Bos taurus RPL14 Large ribosomal subunit protein eL14 [Q3T0U2]

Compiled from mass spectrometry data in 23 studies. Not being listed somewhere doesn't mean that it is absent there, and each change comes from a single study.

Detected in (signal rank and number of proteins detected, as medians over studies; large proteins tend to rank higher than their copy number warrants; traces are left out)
  submandibular gland; rank 240 of 3100 (1 study)
  endometrial epithelial cells; rank 200 of 1700 (1 study)
  cumulus cells; rank 220 of 2100 (1 study)
  anterior pituitary; rank 440 of 3800 (1 study)
  myoblasts; rank 680 of 4800 (1 study)
  granulosa cells; rank 690 of 4100 (1 study)
  blastocyst; rank 610 of 2200 (2 studies, 370 to 860)
  MDBK cells (Bos taurus with Caprine alphaherpesvirus 1); rank 930 of 3100 (1 study)
  MDBK cells; rank 990 of 3100 (1 study)
  kidney; rank 1300 of 5200 (1 study)
  testis; rank 1300 of 4400 (1 study)
  rumen epithelium; rank 1100 of 3000 (1 study)
  arcuate nucleus; rank 1400 of 4300 (1 study)
  4-6 cell embryo; rank 920 of 1600 (1 study)
  milk somatic cells; rank 990 of 1500 (1 study)
  sperm; rank 1400 of 2500 (1 study)

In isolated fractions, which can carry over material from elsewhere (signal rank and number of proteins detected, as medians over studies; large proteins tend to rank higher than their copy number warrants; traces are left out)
  uterine fluid, extracellular vesicles; rank 76 of 1600 (2 studies, 71 to 81)
  heart, mitochondria; rank 320 of 3500 (1 study)
  endometrium, decellularized extracellular matrix; rank 270 of 1900 (1 study)
  ovarian cortex, decellularized extracellular matrix; rank 300 of 1900 (1 study)
  oviduct, decellularized extracellular matrix; rank 440 of 2500 (1 study)
  ovarian medulla, decellularized extracellular matrix; rank 500 of 2200 (1 study)
  rod outer segments, membranes; rank 640 of 2900 (1 study)

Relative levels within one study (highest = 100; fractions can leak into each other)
  endometrium decellularized extracellular matrix 100, ovarian cortex decellularized extracellular matrix 81, oviduct decellularized extracellular matrix 59, ovarian medulla decellularized extracellular matrix 50

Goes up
  pregnancy month >7 vs month 1-2 — corpus luteum of German Fleckvieh dairy cows — 1.9x (n=8)
  blastocyst vs 8-12 cell stage — pools of 4 in vivo-developed embryos from Holstein donor cows — 5x (n=4)

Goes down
  estrous cycle day 8-12 vs day 5-7 — corpus luteum of German Fleckvieh dairy cows — 2.2x (n=8)
  conventional differentiation medium vs undifferentiated myoblasts in myoblast medium — primary bovine myoblast lines derived from skeletal muscle and expanded in culture — 1.4x (n=2)

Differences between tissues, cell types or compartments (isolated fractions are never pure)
  outer cortex region 1 vs outer cortex region 2 — insoluble fraction of lens cortex fiber cells from bovine lenses — 4x higher (n=4)
  ovarian cortex vs ovarian medulla — Bos taurus decellularized extracellular matrix — 1.6x higher (n=10)